## Total proteome of bFGF-stimulated human D425 medulloblastoma cells pretreated with C7 versus DMSO

Serum-starved D425 medulloblastoma cells were exposed for an hour to 10 µM C7 or to the solvent alone, then stimulated for five minutes with basic fibroblast growth factor. C7 is a small molecule reported to target FRS2, the adaptor that relays FGF receptor activation to the ERK and AKT pathways.

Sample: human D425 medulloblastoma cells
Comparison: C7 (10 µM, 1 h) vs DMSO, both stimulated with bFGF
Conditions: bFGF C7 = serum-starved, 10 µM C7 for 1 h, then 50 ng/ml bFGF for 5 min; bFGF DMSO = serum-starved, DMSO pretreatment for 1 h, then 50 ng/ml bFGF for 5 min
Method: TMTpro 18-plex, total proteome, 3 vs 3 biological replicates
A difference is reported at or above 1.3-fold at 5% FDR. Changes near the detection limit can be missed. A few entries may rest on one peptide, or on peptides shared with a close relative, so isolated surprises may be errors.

Of 6585 proteins compared, 2 were higher and 17 lower in “bFGF C7” than in “bFGF DMSO”.

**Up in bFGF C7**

| gene name | fold | replicates agreeing |
| --- | --- | --- |
| ARL6IP4 | 1.4x | 3/3 |
| ANXA11 | 1.3x | 3/3 |

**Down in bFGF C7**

| gene | fold | replicates agreeing |
| --- | --- | --- |
| LGMN | 2.1x | 3/3 |
| CTSV | 2x | 3/3 |
| PTOV1 | 1.9x | 3/3 |
| NCOA4 | 1.9x | 3/3 |
| OMA1 | 1.8x | 3/3 |
| HERPUD1 | 1.6x | 3/3 |
| FUNDC2 | 1.6x | 3/3 |
| MAGEA3 | 1.5x | 3/3 |
| NEU1 | 1.5x | 3/3 |
| CTSF | 1.4x | 3/3 |
| MID1IP1 | 1.4x | 3/3 |
| PCLAF | 1.4x | 3/3 |
| NSMCE2 | 1.3x | 3/3 |
| MYC | 1.3x | 3/3 |
| JUND | 1.3x | 3/3 |
| ZFAND5 | 1.3x | 3/3 |
| LRTM1 | 1.3x | 3/3 |

Among the proteins that fall are several lysosomal hydrolases: legumain (2.1-fold), cathepsin L2 (2.0-fold), sialidase-1 (1.5-fold) and cathepsin F (1.4-fold), together with the ferritinophagy receptor NCOA4. MYC and JUND are slightly lower. The same reductions appear in C7-treated cells without bFGF, so they reflect the compound itself rather than any block of FGF signalling, and such rapid changes in total protein are unusual.